PF3D7_1118900 (Uncharacterized protein) in Plasmodium falciparum

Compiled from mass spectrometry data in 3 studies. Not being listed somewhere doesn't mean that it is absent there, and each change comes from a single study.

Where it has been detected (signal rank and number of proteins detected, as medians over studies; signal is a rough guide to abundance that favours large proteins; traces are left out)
* stage V gametocytes: #760 of 2300 (1 study)
* cultured cells: #2300 of 4200 (1 study)

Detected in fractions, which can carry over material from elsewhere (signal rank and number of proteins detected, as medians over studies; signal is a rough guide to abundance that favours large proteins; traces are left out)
* gametocytes, 45-60% sucrose fraction: #150 of 1700 (1 study)
* gametocytes, 35-45% sucrose fraction: #210 of 1700 (1 study)
* gametocytes, 25-35% sucrose fraction: #440 of 1600 (1 study)

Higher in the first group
* Plasmodium falciparum IGP2 gametocytes in cultured human red blood cells | DPL deletion vs wild type, day 6 | 2.1-fold (n=4)
* Plasmodium falciparum IGP2 gametocytes in cultured human red blood cells | DPL deletion vs wild type, day 9 | 1.9-fold (n=4)

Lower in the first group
* Plasmodium falciparum parasites in cultured human red blood cells, whole cell lysate | GID2 knockout vs wild type | 1.5-fold (n=5)
* Plasmodium falciparum gametocytes in cultured human red blood cells | GD1 knockout vs wild type, day 3 | 2.6-fold (n=5)